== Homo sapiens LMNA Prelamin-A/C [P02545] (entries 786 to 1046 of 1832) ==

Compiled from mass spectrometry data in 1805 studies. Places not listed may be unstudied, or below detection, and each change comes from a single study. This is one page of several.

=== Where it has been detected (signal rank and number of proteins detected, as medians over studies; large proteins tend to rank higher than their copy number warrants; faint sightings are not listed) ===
dermal interstitial fluid: no. 280 of 1300 (1 study)
temporal artery: no. 510 of 4200 (1 study)
143B cells: no. 530 of 4500 (1 study)
umbilical cord blood: no. 370 of 2200 (1 study)
stem cell-derived cerebral organoids: no. 590 of 5600 (1 study)
Huh7 cells (Homo sapiens with Poliovirus): no. 340 of 1800 (1 study)
HepaRG cells: no. 390 of 2200 (3 studies, 26 to 1000)
bronchoalveolar lavage fluid: no. 360 of 1800 (5 studies, 260 to 1900)
CD34+ bone marrow cells: no. 540 of 4100 (1 study)
teratoma: no. 510 of 3400 (1 study)
VCaP cells: no. 690 of 6300 (2 studies, 410 to 980)
HL-60 cells: no. 540 of 3800 (5 studies, 280 to 1300)
NALM-6 cells: no. 800 of 8100 (1 study)
HEK293 Flp-In cells: no. 820 of 8400 (1 study)
B cells: no. 480 of 2900 (3 studies, 450 to 1200)
skeletal muscle interstitial fluid: no. 180 of 380 (1 study)
Flp-In 293 cells: no. 830 of 7700 (1 study)
intervertebral disc: no. 350 of 1400 (1 study)
JeKo-1 cells: no. 710 of 5500 (1 study)
nasal secretions: no. 360 of 1400 (1 study)
tear fluid and conjunctival cells: no. 320 of 1100 (1 study)
medulla oblongata: no. 520 of 2900 (1 study)
activated CD4+ T cells: no. 570 of 3400 (1 study)
EOL-1 cells: no. 750 of 5900 (1 study)
intermediate monocytes: no. 630 of 4100 (1 study)
amniotic fluid cells: no. 410 of 1800 (3 studies, 31 to 450)
occipital artery: no. 640 of 4200 (1 study)
amygdala: no. 410 of 1700 (1 study)
cortical neurons: no. 480 of 2200 (1 study)
Huh7 cells (Homo sapiens with Dengue virus): no. 440 of 1800 (1 study)
surgical drain fluid: no. 430 of 1700 (1 study)
A2780 cells: no. 810 of 6100 (4 studies, 270 to 1300)
RC-K8 cells: no. 930 of 7800 (1 study)
HEK293T cells (Homo sapiens with Human immunodeficiency virus 2): no. 300 of 820 (1 study)
cerebellar cortex: no. 410 of 1500 (1 study)
intervertebral disc (Homo sapiens with Mycobacterium tuberculosis): no. 400 of 1400 (1 study)
dental plaque (microbial community with Homo sapiens): no. 530 of 2500 (1 study)
induced neurons: no. 880 of 6700 (4 studies, 290 to 1800)
Huh7 cells (Homo sapiens with Zika virus): no. 460 of 1800 (1 study)
bone marrow: no. 670 of 3800 (2 studies, 600 to 740)
naive B cells: no. 620 of 3300 (2 studies, 450 to 790)
vertebral bone marrow: no. 300 of 760 (1 study)
kidney organoids: no. 690 of 3800 (2 studies, 180 to 1200)
HEK293T cells (Homo sapiens with Human immunodeficiency virus 1): no. 320 of 800 (1 study)
pancreatic stroma: no. 500 of 2000 (1 study)
AML cells: no. 870 of 6000 (3 studies, 240 to 1200)
midbrain organoids: no. 750 of 4400 (2 studies, 18 to 1500)
induced hepatocytes: no. 870 of 5900 (1 study)
neural progenitor cells: no. 530 of 2200 (5 studies, 150 to 2300)
BxPC-3 cells: no. 620 of 2800 (4 studies, 41 to 1200)
SKM-1 cells: no. 900 of 6000 (1 study)
exocrine pancreas parenchyma: no. 590 of 2500 (1 study)
induced pluripotent stem cells: no. 1000 of 6900 (20 studies, middle half 590 to 1400)
sweat: no. 370 of 920 (2 studies, 360 to 380)
MAST109 cells: no. 1100 of 8700 (1 study)
OCI-AML2 cells: no. 890 of 5200 (2 studies, 130 to 1700)
HD-MB03 cells: no. 810 of 4300 (2 studies, 140 to 1500)
HEK293A cells: no. 840 of 4400 (1 study)
K029A cells: no. 1000 of 6600 (1 study)
blastocyst: no. 970 of 5800 (1 study)
drain fluid: no. 490 of 1500 (1 study)
temporal cortex: no. 930 of 4800 (2 studies, 760 to 1100)
NCI-H660 cells: no. 1300 of 9500 (1 study)
CD8+ T cell clones: no. 720 of 2800 (1 study)
MNT-1 cells: no. 1000 of 5800 (2 studies, 190 to 1900)
ME-1 cells: no. 1000 of 5800 (1 study)
PL-21 cells: no. 1100 of 5700 (1 study)
parietal cortex: no. 850 of 3700 (1 study)
tear fluid: no. 740 of 2700 (6 studies, 130 to 1400)
brainstem organoids: no. 800 of 3000 (1 study)
monocytes: no. 800 of 3000 (3 studies, 100 to 2000)
occipital cortex: no. 910 of 3800 (1 study)
peripheral nerve: no. 310 of 450 (1 study)
bronchoalveolar lavage fluid (Homo sapiens with Severe acute respiratory syndrome coronavirus 2): no. 410 of 720 (1 study)
upper respiratory tract swabs (Homo sapiens with Severe acute respiratory syndrome coronavirus 2): no. 540 of 1200 (1 study)
gingival crevicular fluid: no. 460 of 880 (1 study)
iPS cells: no. 910 of 3400 (5 studies, 590 to 1200)
vestibular schwannoma: no. 360 of 530 (1 study)
lens: no. 510 of 980 (1 study)
NCI-H292 cells: no. 750 of 2000 (1 study)
temporal lobe: no. 1000 of 3800 (1 study)
blood serum: no. 530 of 980 (2 studies, 420 to 640)
LUHMES cells: no. 1200 of 4700 (2 studies, 720 to 1600)
C-33 A cells: no. 640 of 1400 (1 study)
H9 embryonic stem cells: no. 1200 of 4600 (1 study)
wound fluid: no. 480 of 750 (1 study)
chronic lymphocytic leukemia cells: no. 1100 of 3800 (3 studies, 570 to 1200)
tumor interstitial fluid: no. 860 of 2200 (1 study)
iPSC-derived cardiomyocyte differentiation culture: no. 1200 of 4400 (1 study)
striatum: no. 540 of 840 (1 study)
SNU-475 cells: no. 620 of 1000 (1 study)
blood: no. 600 of 950 (1 study)
iPSC-derived podocytes: no. 1200 of 3400 (1 study)
blood platelets: no. 1200 of 3700 (2 studies)
differentiated neural progenitor cells: no. 1600 of 5900 (1 study)
iPSC-derived dopaminergic neurons: no. 1900 of 8800 (1 study)
iPSC-derived neurons: no. 1700 of 6800 (6 studies, 800 to 3500)
follicular fluid: no. 640 of 980 (1 study)
SaOS-2 cells: no. 1700 of 7000 (1 study)
naive T cells: no. 1600 of 5400 (1 study)
OCI-AML5 cells: no. 1600 of 5900 (1 study)
sperm: no. 1500 of 4500 (6 studies, 700 to 2200)
aqueous humor: no. 870 of 1500 (2 studies, 590 to 1200)
urine: no. 1000 of 2000 (5 studies, 150 to 1500)
neural stem cells: no. 2100 of 8400 (2 studies, 230 to 3900)
NT2-D1 cells: no. 1600 of 4800 (1 study)
IMR-32 cells: no. 1400 of 3200 (1 study)
neurons: no. 2000 of 5800 (1 study)
OKF6/TERT1 cells: no. 1700 of 4100 (1 study)
frontal lobe: no. 1500 of 3000 (1 study)
iPSC-derived neuronal cells: no. 2400 of 7600 (1 study)
platelets: no. 1700 of 3500 (3 studies, 1500 to 2300)
double-positive cells: no. 2300 of 5800 (1 study)
ventricular zone: no. 1600 of 2600 (1 study)
ACH-3P cells: no. 1600 of 2600 (1 study)
C1R cells: no. 1500 of 2200 (1 study)
Jurkat cells: no. 2600 of 6200 (7 studies, 900 to 3800)
neutrophils: no. 2100 of 4000 (2 studies, 1600 to 2600)
germinal vesicle oocytes: no. 2600 of 6000 (1 study)
prostate tumor orthograft (Homo sapiens with Mus musculus): no. 1800 of 3000 (1 study)
mature monocyte-derived dendritic cells: no. 2100 of 3800 (1 study)
Kasumi-1 cells: no. 2400 of 5000 (2 studies)
telencephalic organoids: no. 2700 of 5900 (1 study)
mature monocyte-derived dendritic cells (Homo sapiens with human herpesvirus 1): no. 2200 of 3800 (1 study)
monocyte-derived mature dendritic cells (Homo sapiens with Human alphaherpesvirus 1): no. 2300 of 3900 (1 study)
monocyte-derived mature dendritic cells (Homo sapiens with Human alphaherpesvirus 2): no. 2300 of 3900 (1 study)
thymus: no. 2000 of 3100 (1 study)
blood neutrophils: no. 2300 of 3800 (3 studies, 1600 to 2400)
mature monocyte-derived dendritic cells (Homo sapiens with human herpesvirus 2): no. 2300 of 3800 (1 study)
monocyte-derived mature dendritic cells: no. 2300 of 3900 (1 study)
KG-1 cells: no. 3100 of 6000 (1 study)
Ramos cells: no. 2900 of 5500 (2 studies, 2500 to 3300)
brain organoids (Homo sapiens with Oropouche virus): no. 2900 of 5200 (1 study)
2-cell embryo: no. 3300 of 6100 (1 study)
entorhinal cortex: no. 3100 of 4800 (1 study)
T-ALL cells: no. 4200 of 7500 (1 study)
OCI-Ly1 cells: no. 5000 of 7900 (1 study)

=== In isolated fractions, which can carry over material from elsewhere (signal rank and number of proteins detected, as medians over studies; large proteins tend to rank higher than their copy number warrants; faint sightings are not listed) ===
RPE1 cells, chromatin: no. 2 of 4600 (1 study)
aorta, heparin cation exchange peak: no. 2 of 1900 (1 study)
fibroblasts, mitochondria: no. 3 of 2300 (1 study)
colorectal cancer cell lines, culture medium: no. 4 of 4100 (1 study)
engineered vascular tissue, ECM-enriched extract (guanidine): no. 6 of 7800 (1 study)
fibroblasts, nucleus (Homo sapiens with Murine respirovirus): no. 6 of 6600 (1 study)
fibroblasts, nucleus: no. 6 of 6600 (1 study)
BEAS-2B cells, nucleus: no. 6 of 3600 (1 study)
foreskin fibroblasts, nucleus: no. 7 of 4500 (1 study)
glioblastoma cells, mitochondria-associated membranes: no. 10 of 7500 (1 study)
BxPC-3 cells, culture medium: no. 6 of 2600 (1 study)
myotubes, culture medium: no. 7 of 2500 (1 study)
OE21 cells, culture medium: no. 5 of 1200 (1 study)
IMR-90 cells, insoluble fraction: no. 13 of 7300 (1 study)
KM12L4a cells, culture medium: no. 10 of 2700 (1 study)
kidney tubulointerstitium, cellular fraction: no. 9 of 2000 (1 study)
H1975 cells, culture medium: no. 7 of 1200 (1 study)
MCF7 cells, nucleus: no. 7 of 980 (1 study)
H2228 cells, culture medium: no. 9 of 1300 (1 study)
MDA-MB-231 cells, nucleus: no. 17 of 4600 (1 study)
dental pulp stem cells, culture medium: no. 12 of 2300 (1 study)
lung cancer cell lines, culture medium: no. 17 of 4100 (1 study)
MDA-MB-468 cells, culture medium: no. 14 of 2400 (1 study)
trophectoderm stem cells, cell surface: no. 9 of 1000 (1 study)
HCT116 cells, mitochondria: no. 9 of 1000 (1 study)
SW1573 cells, culture medium: no. 10 of 970 (1 study)
Huh7 cells, nucleus: no. 21 of 4200 (1 study)
HCT116 cells, nucleus: no. 18 of 3100 (4 studies, 2 to 450)
glomerulus, cellular fraction: no. 16 of 2300 (1 study)
U2OS cells, microtubule-enriched residue: no. 18 of 2800 (1 study)
COLO 205 cells, culture medium: no. 16 of 2200 (1 study)
breast, extracellular matrix: no. 8 of 540 (1 study)
MIA PaCa-2 cells, membranes: no. 17 of 2300 (1 study)
pancreatic cancer cell lines, nucleus: no. 19 of 2800 (1 study)
HaCaT cells, culture medium: no. 12 of 1100 (3 studies, 9 to 12)
liver, mitochondria: no. 8 of 480 (1 study)
H1703 cells, culture medium: no. 12 of 1100 (1 study)
cerebral cortex, microvessels: no. 29 of 6100 (1 study)
HT-29 cells, extracellular vesicles: no. 18 of 2300 (1 study)
cancer-associated fibroblasts, culture medium: no. 26 of 4100 (1 study)
HT-29 cells, culture medium: no. 19 of 2200 (1 study)
lung fibroblasts, extracellular matrix: no. 12 of 850 (1 study)
coronary artery endothelial cells, nucleus: no. 14 of 1200 (1 study)
iPSC-derived cardiac fibroblast matrix, decellularized extracellular matrix: no. 33 of 5700 (1 study)
U2OS cells, chromatin: no. 28 of 3600 (2 studies, 18 to 38)
anterior tibialis tendon, interfascicular matrix: no. 5 of 110 (1 study)
LoVo cells, culture medium: no. 22 of 2100 (1 study)
aortic valve, core matrisome extract: no. 13 of 740 (1 study)
adipocytes, culture medium: no. 20 of 1600 (1 study)
brain microvascular endothelial cells, culture medium: no. 21 of 1700 (1 study)
H1650 cells, culture medium: no. 14 of 730 (1 study)
PANC-1 cells, culture medium: no. 24 of 2000 (2 studies, 10 to 38)
engineered vascular tissue, soluble extract: no. 51 of 8100 (1 study)
LoVo cells, extracellular vesicles: no. 26 of 2000 (1 study)
Capan-2 cells, culture medium: no. 14 of 560 (1 study)
H1299 cells, nuclear inclusions: no. 35 of 3300 (1 study)
lung, soluble fraction: no. 29 of 2300 (1 study)
Achilles tendon, interfascicular matrix: no. 6 of 95 (1 study)
HUVEC, culture medium: no. 35 of 3100 (1 study)
IMR-90 cells, lysosomes: no. 23 of 1300 (1 study)
LS1034 cells, culture medium: no. 49 of 5700 (1 study)
ovary, extracellular matrix-enriched fraction: no. 10 of 220 (1 study)
dermis, salt-extractable matrix: no. 17 of 640 (1 study)
HBEC34-KT cells, culture medium: no. 25 of 1400 (1 study)
NCI-H358 tumoroids, extracellular matrix extract: no. 34 of 2500 (1 study)
trophectoderm stem cells, nanovesicles: no. 31 of 2100 (1 study)
keratinocytes, integrin adhesion complexes: no. 26 of 1500 (1 study)
MDA-MB-231 cells, culture medium: no. 34 of 2300 (4 studies, 24 to 190)
IMR-90 cells, soluble fraction: no. 60 of 7100 (1 study)
SW480 cells, culture medium: no. 35 of 2200 (1 study)
bone marrow mesenchymal stromal cells, culture medium: no. 33 of 1900 (1 study)
cancer-associated myofibroblasts, culture medium: no. 24 of 1000 (1 study)
HCC4011 cells, culture medium: no. 22 of 850 (1 study)
3D bone model, culture medium: no. 36 of 2300 (1 study)
skin, soluble ECM extract: no. 20 of 700 (1 study)
MIA PaCa-2 cells, culture medium: no. 39 of 2500 (3 studies, 30 to 40)
WI-26 fibroblasts, culture medium: no. 35 of 2000 (1 study)
U2OS cells, nucleus: no. 38 of 2300 (2 studies, 27 to 50)
atherosclerotic plaque, culture medium: no. 18 of 470 (1 study)
kidney tubulointerstitium, extracellular matrix-enriched fraction: no. 33 of 1500 (1 study)
placenta, extracellular matrix: no. 28 of 1100 (1 study)
stomach, ultrafiltrate below 10 kDa: no. 35 of 1700 (1 study)
skin, cellular extract: no. 33 of 1500 (1 study)
stem cells from human exfoliated deciduous teeth, culture medium: no. 40 of 2100 (1 study)
brain microvessels, microvessels: no. 35 of 1600 (1 study)
dermal fibroblasts, culture medium: no. 34 of 1500 (2 studies, 29 to 39)
breast cancer bone metastatic cells, Dact1 condensates: no. 29 of 1100 (1 study)
HCT116 cells, culture medium: no. 44 of 2400 (2 studies, 17 to 70)
Huh7 cells, culture medium: no. 34 of 1400 (1 study)
pancreatic cancer stem cells, culture medium: no. 34 of 1400 (1 study)
ASC52telo cells, extracellular vesicles: no. 57 of 3700 (1 study)
prostate cancer cells, culture medium: no. 58 of 3600 (2 studies, 44 to 71)
pancreatic cancer cells, culture medium: no. 35 of 1300 (1 study)
A549 cells, culture medium: no. 52 of 2900 (2 studies, 16 to 88)
endothelial cells, soluble fraction: no. 23 of 530 (1 study)
vascular smooth muscle cells, extracellular matrix: no. 22 of 480 (1 study)
palmar fascia, culture medium: no. 12 of 140 (1 study)
H1299 cells, extracellular vesicles: no. 26 of 640 (1 study)
pancreatic cancer cell lines, culture medium: no. 58 of 2900 (2 studies, 7 to 110)
fibroblasts, organelles: no. 89 of 6700 (1 study)
glomerulus, extracellular matrix-enriched fraction: no. 36 of 1100 (1 study)
H3255 cells, culture medium: no. 32 of 840 (1 study)
SK-BR-3 cells, membranes: no. 55 of 2500 (1 study)
A549 cells, nucleus: no. 44 of 1500 (1 study)
liver, low-speed pellet: no. 69 of 3600 (1 study)
HEK293F cells, nucleus: no. 83 of 5100 (1 study)
brain microvascular endothelial cells, extracellular vesicles: no. 46 of 1500 (3 studies, 37 to 410)
KU812 cells, RNA-binding proteome: no. 44 of 1400 (1 study)
dermal fibroblasts, extracellular matrix: no. 45 of 1400 (1 study)
HS-5 cells, culture medium: no. 53 of 1900 (1 study)
pancreatic ductal adenocarcinoma cells, secretome: no. 68 of 3100 (1 study)
K562 cells, NP-40-soluble fraction: no. 91 of 5400 (1 study)
hippocampus, RIPA buffer extract: no. 81 of 4200 (1 study)
osteochondral explant culture medium, culture medium: no. 27 of 450 (1 study)
HCT116 cells, extracellular vesicles: no. 55 of 1800 (1 study)
aorta, whole extract: no. 45 of 1200 (1 study)
SW480 cells, extracellular vesicles: no. 60 of 2000 (1 study)
gastric mucus, mucus: no. 42 of 970 (1 study)
COLO 205 cells, extracellular vesicles: no. 62 of 2100 (1 study)
LN-308 cells, culture medium: no. 44 of 1100 (1 study)
glioblastoma cells, culture medium: no. 68 of 2300 (2 studies, 42 to 93)
HEK293 cells, chromatin: no. 96 of 4500 (1 study)
liver, RIPA-insoluble fraction: no. 57 of 1600 (1 study)
PNT2 cells, membranes: no. 80 of 3000 (1 study)